# Sus scrofa Importin subunit alpha (KPNA6) [A0A287AEI6]

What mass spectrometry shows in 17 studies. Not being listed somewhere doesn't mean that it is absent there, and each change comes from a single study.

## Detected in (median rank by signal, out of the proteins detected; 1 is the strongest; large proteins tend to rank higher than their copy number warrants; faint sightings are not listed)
- oocytes  rank 280 of 1700 (1 study)
- granulosa cells  rank 630 of 3100 (1 study)
- skeletal muscle  rank 960 of 3000 (1 study)
- caudate nucleus  rank 1700 of 5100 (1 study)
- proximal colon  rank 1400 of 3500 (1 study)
- heart  rank 1200 of 2400 (1 study)
- cecum  rank 1500 of 3500 (1 study)
- pancreas  rank 2200 of 6500 (2 studies, 1100 to 3400)
- duodenum  rank 1700 of 3500 (1 study)
- cerebral cortex  rank 1900 of 4600 (1 study)
- kidney  rank 1700 of 3300 (1 study)
- left ventricle  rank 2100 of 5000 (1 study)
- lung  rank 2400 of 6100 (1 study)
- endometrium  rank 2300 of 5100 (1 study)
- right ventricle  rank 2300 of 5000 (1 study)
- left atrium  rank 2400 of 5200 (1 study)
- lung lower lobe  rank 1900 of 3200 (1 study)
- pancreatic ductal organoids  rank 3000 of 8300 (1 study)
- right atrium  rank 2500 of 5200 (1 study)
- lung upper lobe  rank 2000 of 2900 (1 study)
- liver  rank 2800 of 5600 (1 study)
- anterior pituitary cells  rank 3100 of 6400 (1 study)
- pituitary gland  rank 3100 of 6400 (1 study)